Armpit skin small molecules in human antiperspirant users compared with non-users

Volunteers were grouped by their habitual underarm product, and each armpit was wiped with a cotton ball on day 1 of sampling. The extracts were analysed by two-dimensional gas chromatography–mass spectrometry after derivatization. Antiperspirants usually contain aluminium salts that temporarily block sweat ducts, unlike deodorants, which mainly mask or limit odor.

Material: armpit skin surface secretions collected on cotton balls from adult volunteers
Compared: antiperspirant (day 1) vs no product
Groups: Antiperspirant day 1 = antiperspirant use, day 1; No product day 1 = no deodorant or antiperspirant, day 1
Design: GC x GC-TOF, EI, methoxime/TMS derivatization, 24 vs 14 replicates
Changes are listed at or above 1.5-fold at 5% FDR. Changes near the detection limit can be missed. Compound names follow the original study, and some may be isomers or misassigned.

Of 49 compounds compared, 3 were higher and 1 lower in “Antiperspirant day 1” than in “No product day 1”.

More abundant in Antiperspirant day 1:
molecule,fold_change,q
Octadecanol,52x,1e-07
Glycine,6.1x,0.03
Uric acid,3.4x,0.05

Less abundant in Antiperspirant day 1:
metabolite,fold_change,q
Heptadecanoic acid,2.4x,0.04

The largest difference is octadecanol (stearyl alcohol), a common base ingredient of stick antiperspirants, so it most likely reflects product residue on the skin rather than altered skin metabolism. The two groups are different people, so the smaller shifts in glycine, uric acid and heptadecanoic acid may partly reflect differences between individuals.